## Photosystem I assembly factor PSA3, chloroplastic (PSA3), Arabidopsis thaliana

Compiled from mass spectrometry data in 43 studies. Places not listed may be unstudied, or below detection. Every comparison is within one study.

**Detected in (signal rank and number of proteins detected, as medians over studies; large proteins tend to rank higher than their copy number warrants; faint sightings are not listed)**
- rosette	rank 950 of 3800 (3 studies, 640 to 1400)
- shoot	rank 1400 of 4400 (5 studies, 820 to 1600)
- leaf epidermis	rank 1300 of 3700 (1 study)
- seedling	rank 1300 of 4100 (16 studies, middle half 1300 to 1700)
- whole plant	rank 1500 of 4600 (5 studies, 1000 to 2100)
- leaf epidermis (Arabidopsis thaliana with Fusarium graminearum)	rank 1400 of 3600 (1 study)
- leaf	rank 1400 of 2800 (11 studies, middle half 1100 to 1900)
- seedling (Arabidopsis thaliana with Actinacidiphila bryophytorum)	rank 1500 of 2400 (1 study)
- seedling (Arabidopsis thaliana with Actinacidiphila cocklensis)	rank 1500 of 2400 (1 study)

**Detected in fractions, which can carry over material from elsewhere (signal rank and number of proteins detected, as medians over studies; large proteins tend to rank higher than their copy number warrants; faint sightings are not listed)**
- chloroplasts	rank 790 of 3700 (1 study)

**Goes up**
- leaves of 5-week-old Arabidopsis thaliana Col-0 plants; 8 h high light vs normal light: 1.6-fold (n=4)
- seeds of Arabidopsis thaliana accession Col-0; imbibed (48 h) vs after-ripened seeds, monosomal fraction: 7.6-fold (n=3)
- whole seedlings of Arabidopsis thaliana Col-0 grown 3 days in the dark; 24 h white light vs 0 h (etiolated): 1.8-fold (n=3)
- whole seedlings of Arabidopsis thaliana Col-0 grown 3 days in the dark; 48 h white light vs 0 h (etiolated): 2.2-fold (n=3)
- whole seedlings of Arabidopsis thaliana Col-0 grown 3 days in the dark; 72 h white light vs 0 h (etiolated): 2.6-fold (n=3)
- whole seedlings of Arabidopsis thaliana Col-0 grown 3 days in the dark; 96 h white light vs 0 h (etiolated): 2.6-fold (n=3)

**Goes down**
- rosette leaves of hydroponically grown Arabidopsis thaliana Col-0 plants; iron deficiency vs control: 1.5-fold (n=4)
- rosette leaves of hydroponically grown Arabidopsis thaliana Col-0 plants; simultaneous copper and iron deficiency vs control: 1.6-fold (n=4)
- seeds of Arabidopsis thaliana accession Cvi-0 vs seeds of Arabidopsis thaliana accession Col-0; Cvi-0 vs Col-0, imbibed seeds, monosomal fraction: 4.4-fold (n=3)
- seedlings of Arabidopsis thaliana Col-0; gun1-101 clpc1 double mutant (20 days) vs wild type (11 days): 1.8-fold (n=3)
- 3-day-old Arabidopsis thaliana seedlings; bpg2 mutant with heterozygous uS10c deletion vs wild type: 1.9-fold (n=3)
- seedlings of Arabidopsis thaliana Col-0; 150 mM NaCl for 2 days vs untreated, in Col-0: 1.8-fold (n=3)
- rof1 rof2 double mutant Arabidopsis thaliana seedlings vs wild-type Arabidopsis thaliana seedlings; rof1 rof2 double mutant vs wild type, both at 22 °C: 1.9-fold (n=3)
- 6-day-old Arabidopsis thaliana Col-0 seedlings; lincomycin vs untreated, in Col-0: quantified only in Col-0 control (n=3)
- whole Arabidopsis thaliana plants; var1-1 mutant vs wild type, under cold stress at 12 °C: 2.4-fold (n=3)
- Arabidopsis thaliana Col-0 plants; carbon starvation vs control with carbon: 2.6-fold (n=4)
- Arabidopsis thaliana Col-0 plants; nitrogen starvation vs control with nitrogen: 3.9-fold (n=4)
- Arabidopsis thaliana plants; carbon starvation vs control with carbon, in atg5 knockout: 4-fold (n=4)
- Arabidopsis thaliana plants; nitrogen starvation vs control with nitrogen, in atg5 knockout: 9.6-fold (n=4); this study has 4 more such comparisons